Streptomyces coelicolor glmS – Glutamine--fructose-6-phosphate aminotransferase [isomerizing] [O86781]

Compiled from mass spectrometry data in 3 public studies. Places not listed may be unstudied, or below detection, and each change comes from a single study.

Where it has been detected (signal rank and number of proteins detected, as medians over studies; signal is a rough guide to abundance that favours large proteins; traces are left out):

  cultured cells | #460 of 1900 (2 studies, 180 to 740)

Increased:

  strain 2H1I vs wild type, in Streptomyces coelicolor colonies grown on SFM agar: 2× (n=3)
  strain 8H1B vs wild type, in Streptomyces coelicolor colonies grown on SFM agar: 1.7× (n=3)
  strain 9H1B vs wild type, in Streptomyces coelicolor colonies grown on SFM agar: 1.7× (n=3)

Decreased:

  strain 9H1A vs wild type, in Streptomyces coelicolor colonies grown on SFM agar: 2.5× (n=3)
  atrA overexpression vs empty vector, both in scbA deletion strain, 27 h, in Streptomyces coelicolor A3(2) scbA deletion strains grown on solid 79NG medium: 1.6× (n=3)